**GSTL5, In2-1 protein in Glycine max**

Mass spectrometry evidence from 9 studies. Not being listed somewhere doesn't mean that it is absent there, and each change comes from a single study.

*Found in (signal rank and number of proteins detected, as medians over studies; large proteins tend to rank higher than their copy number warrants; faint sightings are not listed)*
- tofu — no. 160 of 1300 (1 study)
- miso (microbial community with Glycine max) — no. 180 of 1200 (1 study)
- leaf — no. 240 of 1800 (4 studies, 120 to 470)
- root — no. 490 of 5500 (1 study)
- alternative protein food — no. 690 of 4300 (1 study)
- leaf (Glycine max with Tetranychus urticae) — no. 320 of 840 (1 study)
- radicle — no. 730 of 3100 (1 study)
- seed — no. 1200 of 3500 (1 study)

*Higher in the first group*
- leaves of soybean plants (Glycine max); Tetranychus urticae infestation (21 days) vs not infested: 3.1-fold (n=3)